**Tubulin alpha-8 chain (Tuba8) in Rattus norvegicus**

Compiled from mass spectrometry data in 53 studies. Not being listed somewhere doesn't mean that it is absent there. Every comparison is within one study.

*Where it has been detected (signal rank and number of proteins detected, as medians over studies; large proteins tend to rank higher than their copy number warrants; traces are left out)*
* cerebellum molecular layer | no. 11 of 5100 (1 study)
* cerebellar white matter | no. 12 of 4900 (1 study)
* skeletal muscle | no. 230 of 2600 (2 studies, 200 to 260)
* testis | no. 340 of 3000 (4 studies, 270 to 540)
* muscle | no. 260 of 1400 (1 study)
* spermatocytes | no. 510 of 4300 (1 study)
* spermatids | no. 500 of 4200 (1 study)
* heart left ventricle | no. 670 of 3300 (5 studies, 70 to 1200)
* left ventricle | no. 880 of 5400 (1 study)
* spinal cord | no. 900 of 5500 (4 studies, 21 to 1400)
* PC12 cells | no. 760 of 3900 (1 study)
* plantaris muscle | no. 450 of 1100 (1 study)
* lung | no. 1200 of 7600 (2 studies, 840 to 1500)
* lateral septum | no. 880 of 3800 (1 study)
* right ventricle | no. 820 of 3200 (2 studies, 690 to 950)
* frontal cortex | no. 1200 of 5800 (2 studies, 980 to 1400)
* heart ventricle | no. 770 of 2100 (1 study)
* heart | no. 1100 of 4100 (10 studies, middle half 920 to 1300)
* blood | no. 680 of 1400 (1 study)
* kidney | no. 1500 of 6500 (2 studies, 440 to 2600)
* Sertoli cells | no. 1300 of 4400 (1 study)
* brain | no. 1200 of 3200 (6 studies, 110 to 2000)
* hippocampus | no. 1500 of 4000 (11 studies, middle half 920 to 1900)
* neocortex | no. 1600 of 3300 (1 study)
* thymus | no. 1800 of 3800 (1 study)
* medial prefrontal cortex | no. 2300 of 4500 (1 study)
* spleen | no. 1800 of 2600 (1 study)
* medial amygdala | no. 2300 of 4500 (1 study)
* left atrium | no. 3400 of 5600 (1 study)
* right atrium | no. 3500 of 5700 (1 study)
* neurointermediate lobe of pituitary | no. 4700 of 7000 (1 study)

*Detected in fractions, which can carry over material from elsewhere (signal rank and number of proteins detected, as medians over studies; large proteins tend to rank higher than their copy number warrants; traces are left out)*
* spermatids, manchette | no. 3 of 1700 (1 study)
* right ventricle, mitochondria | no. 620 of 2500 (1 study)

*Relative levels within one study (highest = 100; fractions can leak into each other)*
* left ventricle 100, right ventricle 86, left atrium 7, right atrium 6
* skeletal muscle 100, testis 40, heart 28, brain 9, down to spleen 2
* skeletal muscle 100, testis 76, lung 21, kidney 5

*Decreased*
* supravalvar aortic stenosis vs sham control, both sedentary — left ventricle myocardium of adult Wistar rats — 1.6-fold (n=10)
* NHE6 knockout vs wild type — hippocampus of 8.5-month-old male rats — 1.5-fold (n=7)

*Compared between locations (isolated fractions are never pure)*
* brain vs liver — Rattus norvegicus — quantified only in brain (n=3)
* left atrium vs left ventricle — heart tissue of rats — 14-fold lower (n=3)
* lung vs kidney — Rattus norvegicus — 3-fold higher (n=4)
* right atrium vs right ventricle — heart tissue of rats — 14-fold lower (n=3)
* skeletal muscle vs heart — Rattus norvegicus — 4.1-fold higher (n=8, technical repeats)
* leg muscle vs kidney — Rattus norvegicus — 17-fold higher (n=4)
* testis vs kidney — Rattus norvegicus — 12-fold higher (n=4)